**sce3 (Probable RNA-binding protein sce3), Schizosaccharomyces pombe**

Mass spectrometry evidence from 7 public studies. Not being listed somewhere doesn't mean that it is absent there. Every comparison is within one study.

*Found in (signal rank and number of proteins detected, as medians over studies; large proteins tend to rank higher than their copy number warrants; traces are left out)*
  cultured cells	rank 270 of 1800 (4 studies, 190 to 350)

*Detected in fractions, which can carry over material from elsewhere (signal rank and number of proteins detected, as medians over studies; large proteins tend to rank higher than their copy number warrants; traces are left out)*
  cultured cells, culture medium	rank 110 of 2800 (1 study)

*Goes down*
  phosphate-free medium for 8 h vs before starvation, in Schizosaccharomyces pombe whole-cell lysates: 1.6x
  phosphate-free medium for 12 h vs before starvation, in Schizosaccharomyces pombe whole-cell lysates: 2x
  phosphate-free medium for 24 h vs before starvation, in Schizosaccharomyces pombe whole-cell lysates: 2.6x
  phosphate starvation for 12 h vs phosphate-replete medium, in culture medium of Schizosaccharomyces pombe cells grown in defined synthetic medium for 12 h: 1.7x (n=3)

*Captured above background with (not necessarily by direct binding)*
  Hap2-GFP pull-down vs untagged control, in anti-GFP pull-downs from fission yeast cells: 2.3x (n=3)